## TG 18:3_20:5_22:6

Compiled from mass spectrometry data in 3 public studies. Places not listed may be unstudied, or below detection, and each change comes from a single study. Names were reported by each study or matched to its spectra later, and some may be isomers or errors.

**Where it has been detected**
- skeletal muscle (Danio rerio)  1 study
- liver (Mus musculus)  1 study

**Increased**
- LPS (5 h) vs vehicle [liver of pregnant mice at gestational day 17]: 2.1-fold (n=7)